# PRA1B1 – PRA1 family protein B1, Arabidopsis thaliana

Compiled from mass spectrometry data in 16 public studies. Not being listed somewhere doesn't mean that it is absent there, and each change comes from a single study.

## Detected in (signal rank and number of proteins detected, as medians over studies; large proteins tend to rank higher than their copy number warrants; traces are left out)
  embryo: rank 540 of 1900 (1 study)
  seed: rank 2500 of 7800 (1 study)
  leaf: rank 1900 of 3200 (2 studies, 1900 to 2000)
  shoot: rank 2100 of 3700 (3 studies, 1600 to 3900)
  whole plant: rank 2700 of 4900 (3 studies, 1000 to 4700)
  root: rank 3400 of 7100 (4 studies, 1200 to 3800)
  seedling: rank 3000 of 5500 (4 studies, 2300 to 4000)

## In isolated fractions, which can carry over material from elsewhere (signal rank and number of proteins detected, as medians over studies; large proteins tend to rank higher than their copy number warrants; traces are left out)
  cultured cells, clathrin-coated vesicles: rank 560 of 3400 (1 study)

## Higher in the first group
  Arabidopsis thaliana plants | carbon starvation vs control with carbon, in atg5 knockout | 2.2-fold (n=4)
  Arabidopsis thaliana plants | carbon starvation vs control with carbon, in atg7 knockout | 2.2-fold (n=4)
  Arabidopsis thaliana plants | carbon starvation vs control with carbon, in atg8 nine-gene mutant | 2.4-fold (n=4)